Homo sapiens MRPL57, Large ribosomal subunit protein mL63 [Q9BQC6] (entries 1 to 198 of 396)

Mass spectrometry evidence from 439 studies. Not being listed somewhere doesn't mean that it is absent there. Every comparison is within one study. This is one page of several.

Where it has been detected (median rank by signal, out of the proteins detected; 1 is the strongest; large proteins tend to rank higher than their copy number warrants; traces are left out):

* IMR-90 cells [rank 70 of 7500 (1 study)]
* CHME3 cells [rank 420 of 3800 (1 study)]
* PEO1 cells [rank 1100 of 6300 (1 study)]
* H441 cells [rank 1300 of 7600 (3 studies, 1300 to 4600)]
* EBC-1 cells [rank 1400 of 7100 (1 study)]
* NUGC-4 cells [rank 830 of 2300 (1 study)]
* KGN cells [rank 1200 of 4600 (2 studies, 1000 to 1400)]
* prostate tumor orthograft (Homo sapiens with Mus musculus) [rank 1000 of 3000 (1 study)]
* glioblastoma primary cells [rank 1100 of 3200 (1 study)]
* 451Lu cells [rank 1200 of 4000 (1 study)]
* NCI-H1975 cells [rank 1700 of 7900 (1 study)]
* MO3.13 cells [rank 810 of 1700 (1 study)]
* SK-MEL-147 cells [rank 1800 of 8000 (1 study)]
* MKN45 cells [rank 980 of 2400 (1 study)]
* BLM cells [rank 1800 of 7700 (1 study)]
* SK-N-BE(2)-C cells [rank 1400 of 4700 (1 study)]
* induced hepatocytes [rank 1700 of 5900 (1 study)]
* pancreatic islets [rank 1800 of 6900 (1 study)]
* OV231 cells [rank 1900 of 7200 (1 study)]
* OMM2.5 cells [rank 1400 of 3400 (1 study)]
* T-REx-293 cells [rank 2200 of 8900 (1 study)]
* MV4-11 cells [rank 2000 of 6700 (5 studies, 1100 to 3600)]
* intestinal organoid monolayers (Homo sapiens with microbial community) [rank 1900 of 6300 (1 study)]
* double-positive cells [rank 1900 of 5800 (1 study)]
* iPSC-derived macrophages [rank 2400 of 9100 (1 study)]
* LNCaP cells [rank 2000 of 6400 (4 studies, 1400 to 4900)]
* colorectal tumor [rank 2500 of 10000 (1 study)]
* OV81.2 cells [rank 2200 of 7200 (1 study)]
* SK-MEL-28 cells [rank 2700 of 11000 (1 study)]
* neurons [rank 2000 of 5800 (1 study)]
* telencephalic organoids [rank 2000 of 5900 (1 study)]
* granulosa cells [rank 1600 of 3400 (1 study)]
* exocrine pancreas [rank 2200 of 6700 (1 study)]
* LPS141 cells [rank 2400 of 8200 (1 study)]
* skin organoid epidermis [rank 2300 of 7100 (1 study)]
* A549-ACE2 cells (Homo sapiens with Severe acute respiratory syndrome-related coronavirus) [rank 2000 of 5700 (1 study)]
* HL-60 cells [rank 2000 of 5500 (2 studies, 2000 to 2100)]
* C3A cells [rank 1600 of 3400 (1 study)]
* AGS cells [rank 2000 of 5300 (3 studies, 1800 to 3700)]
* neural progenitor cells [rank 2200 of 6700 (2 studies, 1600 to 2900)]
* LS180 cells [rank 2900 of 11000 (1 study)]
* SK-N-BE(2) cells [rank 2200 of 6600 (2 studies, 1500 to 2900)]
* mesenchymal stem cells [rank 1500 of 2700 (1 study)]
* Calu-3 cells [rank 2400 of 7400 (1 study)]
* BT-549 cells [rank 2400 of 7000 (1 study)]
* MM6 cells [rank 2300 of 5900 (1 study)]
* DLD-1 cells [rank 2800 of 9300 (2 studies, 2300 to 3400)]
* prostate cancer organoids [rank 2500 of 7100 (1 study)]
* blastocyst [rank 2300 of 5800 (1 study)]
* AMO-1 cells [rank 2200 of 5300 (1 study)]
* AML cells [rank 2400 of 6300 (2 studies, 2100 to 2600)]
* ME-1 cells [rank 2300 of 5800 (1 study)]
* SK-N-SH cells (Homo sapiens with Severe acute respiratory syndrome coronavirus 2) [rank 2000 of 4600 (1 study)]
* PLB-985 cells [rank 2300 of 5900 (1 study)]
* RPMI-8226 cells [rank 2400 of 6200 (2 studies, 2000 to 2700)]
* HepaRG cells [rank 1500 of 2400 (1 study)]
* proximal tubular epithelial cells [rank 2400 of 6400 (1 study)]
* OVCAR-3 cells [rank 2800 of 8700 (2 studies, 2500 to 3200)]
* QH cells [rank 1800 of 3500 (1 study)]
* heart [rank 2000 of 4200 (1 study)]
* iPSC-derived cardiomyocytes [rank 2500 of 6400 (4 studies, 1100 to 4200)]
* Huh7 cells (Homo sapiens with Severe acute respiratory syndrome coronavirus 2) [rank 2400 of 5900 (2 studies, 2300 to 2400)]
* embryonic stem cells [rank 2600 of 7200 (5 studies, 1500 to 4800)]
* SD-1 cells [rank 2400 of 5700 (1 study)]
* MDA-MB-468 cells [rank 2600 of 7000 (2 studies, 1900 to 3300)]
* prostate cancer cells [rank 2900 of 8400 (2 studies)]
* cardiac organoids [rank 2300 of 5100 (2 studies, 1800 to 2700)]
* HFF-1 cells [rank 2300 of 5400 (3 studies, 2300 to 3100)]
* HAP1 cells [rank 2800 of 7900 (4 studies, 2300 to 4900)]
* BE(2)-C cells [rank 2300 of 5400 (2 studies, 2000 to 2700)]
* SKM-1 cells [rank 2500 of 6000 (1 study)]
* PSN1 cells [rank 3000 of 8900 (1 study)]
* pancreatic cancer cells [rank 2700 of 7000 (2 studies, 1500 to 3900)]
* T-ALL cells [rank 2800 of 7500 (1 study)]
* skin tumor [rank 2600 of 6500 (1 study)]
* HLE-B3 cells [rank 2200 of 4600 (1 study)]
* 293T cells [rank 2800 of 7600 (1 study)]
* LNCaP AI cells [rank 2700 of 6700 (1 study)]
* HT-29 cells [rank 2800 of 7500 (5 studies, 510 to 4000)]
* N/TERT-1 keratinocytes [rank 2700 of 6900 (1 study)]
* pelvis [rank 2400 of 5400 (1 study)]
* 293T cells (Homo sapiens with Severe acute respiratory syndrome coronavirus 2) [rank 2900 of 7600 (1 study)]
* KYSE-270 cells [rank 3000 of 8300 (1 study)]
* keratinocytes [rank 2100 of 4000 (1 study)]
* HepG2 cells [rank 3000 of 7800 (12 studies, middle half 2100 to 3500)]
* SW620 cells [rank 2900 of 7200 (2 studies, 2200 to 3600)]
* lymphoma cell lines [rank 3300 of 9100 (1 study)]
* MCF-7 cells [rank 2900 of 7000 (14 studies, middle half 2400 to 3500)]
* VCaP cells [rank 2900 of 7100 (1 study)]
* iPSC-derived astrocytes [rank 2900 of 6900 (3 studies, 1600 to 3700)]
* SW480 cells [rank 3100 of 8200 (4 studies, 1400 to 3900)]
* KM12 cells [rank 2600 of 5500 (2 studies, 2400 to 2800)]
* Hs 578T cells [rank 2600 of 5800 (1 study)]
* MM.1S cells [rank 2600 of 5600 (8 studies, middle half 2100 to 3800)]
* gastric cancer cell lines [rank 3000 of 7500 (1 study)]
* ML-2 cells [rank 2700 of 5800 (1 study)]
* valve interstitial cells [rank 3100 of 7600 (1 study)]
* iPSC-derived cardiac cells [rank 3000 of 6800 (1 study)]
* PC-3 cells [rank 3000 of 7200 (4 studies, 1600 to 4500)]
* SUM159PT cells [rank 2800 of 6200 (2 studies, 2800 to 2900)]
* OCI-AML3 cells [rank 2600 of 5200 (2 studies, 2400 to 2800)]
* Jurkat cells [rank 3100 of 7500 (6 studies, 1800 to 4100)]
* LS1034 cells [rank 3200 of 7900 (1 study)]
* Kasumi-1 cells [rank 2600 of 5200 (2 studies, 1500 to 3700)]
* lung endothelial cells [rank 3400 of 8500 (1 study)]
* TT cells [rank 3300 of 8100 (1 study)]
* HEL92.1.7 cells [rank 2800 of 5800 (1 study)]
* urothelial cells (Homo sapiens with BK polyomavirus) [rank 3200 of 7500 (1 study)]
* aortic endothelial cells [rank 3400 of 8600 (1 study)]
* vertebra [rank 2800 of 5700 (1 study)]
* RCC4 cells [rank 3000 of 6300 (1 study)]
* CCRF-CEM cells [rank 2300 of 3600 (1 study)]
* RD cells [rank 3300 of 7700 (2 studies, 3200 to 3400)]
* urothelial cells [rank 3300 of 7500 (1 study)]
* EOL-1 cells [rank 2900 of 5900 (1 study)]
* endothelial colony forming cells [rank 3500 of 8300 (1 study)]
* SU.86.86 cells [rank 3400 of 7900 (1 study)]
* bladder cancer cell lines [rank 2700 of 4900 (1 study)]
* Panc-1 cells [rank 3400 of 7800 (3 studies, 2700 to 3500)]
* SK-HEP-1 cells [rank 2300 of 3600 (1 study)]
* ovarian tumor [rank 3400 of 8100 (2 studies, 3100 to 3800)]
* lung [rank 3600 of 8800 (1 study)]
* MDA-MB-231 cells [rank 3100 of 6700 (10 studies, middle half 2400 to 3600)]
* MIA PaCa-2 cells [rank 3000 of 6000 (6 studies, 2000 to 4600)]
* mammary xenograft tumor (Homo sapiens with Mus musculus) [rank 3500 of 8100 (1 study)]
* OE33 cells [rank 2300 of 3700 (1 study)]
* Huh7 cells [rank 3500 of 8200 (5 studies, 2500 to 4600)]
* IMR-32 cells [rank 2200 of 3200 (1 study)]
* 1321N1 cells [rank 4000 of 11000 (1 study)]
* left ventricle [rank 2900 of 5600 (2 studies, 2300 to 3500)]
* HMC3 cells [rank 3500 of 8100 (2 studies, 2600 to 4400)]
* HEK293 cells [rank 3300 of 7100 (27 studies, middle half 2500 to 4000)]
* kidney endothelial cells [rank 3600 of 8500 (1 study)]
* brain endothelial cells [rank 3600 of 8500 (1 study)]
* bone marrow plasma cells [rank 2400 of 3900 (1 study)]
* HUVEC [rank 3400 of 7500 (4 studies, 2600 to 4200)]
* bone marrow mesenchymal stem cells [rank 3300 of 7100 (1 study)]
* OCI-AML5 cells [rank 3000 of 5900 (1 study)]
* 22Rv1 cells [rank 3000 of 6000 (5 studies, 2100 to 3700)]
* hepatocyte-like cells [rank 2200 of 3300 (1 study)]
* SET-2 cells [rank 3000 of 5900 (1 study)]
* SH-SY5Y cells [rank 3400 of 7500 (12 studies, middle half 2600 to 4000)]
* U251 cells [rank 2300 of 3600 (1 study)]
* giant cell tumor of bone cells [rank 3300 of 7000 (1 study)]
* astrocytes (Homo sapiens with Human immunodeficiency virus 1 with Severe acute respiratory syndrome coronavirus 2) [rank 2900 of 5600 (1 study)]
* transplanted colon organoids [rank 3200 of 6700 (1 study)]
* RH36 cells [rank 2600 of 4300 (1 study)]
* colon organoids [rank 3400 of 7500 (1 study)]
* HEK293T cells [rank 3200 of 6700 (18 studies, middle half 2700 to 4200)]
* A549 cells [rank 3400 of 7200 (17 studies, middle half 2700 to 3700)]
* osteosarcoma cells [rank 3300 of 7100 (1 study)]
* HCT116 cells [rank 3200 of 6300 (17 studies, middle half 2600 to 3800)]
* Caco-2 cells [rank 3100 of 5900 (2 studies, 2900 to 3300)]
* HEK293 Flp-In cells [rank 3700 of 8400 (1 study)]
* renal proximal tubular epithelial cells (Homo sapiens with BK polyomavirus) [rank 3500 of 7500 (1 study)]
* A431 cells [rank 3600 of 8000 (2 studies, 2100 to 5100)]
* A549-ACE2 cells (Homo sapiens with Severe acute respiratory syndrome coronavirus 2) [rank 3000 of 5700 (3 studies, 2000 to 3800)]
* T cells [rank 2900 of 5100 (1 study)]
* KG-1 cells [rank 3100 of 6000 (1 study)]
* OCI-AML2 cells [rank 3200 of 6100 (1 study)]
* renal proximal tubular epithelial cells [rank 3500 of 7500 (1 study)]
* foreskin fibroblasts [rank 2800 of 4800 (1 study)]
* WM239A cells [rank 3500 of 7200 (1 study)]
* HUVEC-CS cells [rank 3200 of 5900 (1 study)]
* BeWo b30 cells [rank 2600 of 4000 (1 study)]
* THP-1 cells (Homo sapiens with Semliki Forest virus) [rank 2900 of 4900 (1 study)]
* A549 cells (Homo sapiens with Influenza A virus) [rank 3900 of 8800 (2 studies, 3600 to 4100)]
* Ramos cells [rank 3300 of 6600 (3 studies, 2600 to 3400)]
* SiHa cells (Homo sapiens with Human papillomavirus type 16) [rank 2600 of 3900 (1 study)]
* umbilical vein endothelial cells [rank 3200 of 5900 (2 studies, 2500 to 3800)]
* HaCaT cells [rank 3500 of 7100 (4 studies, 700 to 3800)]
* astrocytes (Homo sapiens with Severe acute respiratory syndrome coronavirus 2) [rank 3100 of 5600 (1 study)]
* HT-1080 cells [rank 3800 of 8200 (3 studies, 1500 to 4600)]
* head and neck squamous cell carcinoma tumor [rank 4000 of 9200 (1 study)]
* THP-1 cells [rank 3300 of 6300 (4 studies, 2500 to 4400)]
* U-87 MG cells [rank 3700 of 7900 (2 studies, 3600 to 3800)]
* pancreatic neuroendocrine neoplasm [rank 3500 of 7000 (1 study)]
* cerebral organoids [rank 3400 of 6500 (2 studies, 3200 to 3500)]
* U2OS cells [rank 3600 of 7400 (9 studies, middle half 2200 to 3900)]
* liver endothelial cells [rank 3900 of 8400 (1 study)]
* A549 cells (Homo sapiens with Severe acute respiratory syndrome coronavirus 2) [rank 3300 of 6000 (2 studies, 3000 to 3600)]
* astrocytes [rank 3200 of 5600 (1 study)]
* K562 cells [rank 3400 of 6500 (10 studies, middle half 2600 to 3800)]
* A549-ACE2 cells [rank 3200 of 5700 (3 studies, 3100 to 3600)]
* GSC456 glioblastoma stem cells [rank 3600 of 7000 (1 study)]
* cardiac endothelial cells [rank 3900 of 8400 (1 study)]
* HFFF-TERT fibroblasts (Homo sapiens with Human betaherpesvirus 5) [rank 3800 of 7800 (1 study)]
* Mono-Mac-6 cells [rank 3300 of 6000 (1 study)]
* QBI-293 cells [rank 3600 of 7000 (1 study)]
* iPSC-derived myoblasts [rank 3300 of 5700 (1 study)]
* EGI-1 cells [rank 3300 of 5800 (1 study)]
* UT-7 cells [rank 3300 of 5900 (1 study)]
* liver [rank 3300 of 5900 (2 studies, 1700 to 4900)]
* SIG-M5 cells [rank 3300 of 5800 (1 study)]
* NB4 cells [rank 3300 of 6000 (1 study)]
* VL-17A cells [rank 3400 of 6100 (1 study)]
* Flp-In 293 cells [rank 3800 of 7700 (1 study)]
* CD4+CCR6+ T cells [rank 3100 of 5000 (1 study)]